WNK1, WNK lysine deficient protein kinase 1 in Bos taurus

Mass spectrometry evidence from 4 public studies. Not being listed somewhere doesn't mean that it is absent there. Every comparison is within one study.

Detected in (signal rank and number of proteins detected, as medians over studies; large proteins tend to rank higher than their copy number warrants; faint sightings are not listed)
- arcuate nucleus — no. 1200 of 4300 (1 study)
- MDBK cells — no. 1100 of 3100 (1 study)
- MDBK cells (Bos taurus with Caprine alphaherpesvirus 1) — no. 1200 of 3100 (1 study)
- testis — no. 2300 of 4400 (1 study)
- kidney — no. 3100 of 5200 (1 study)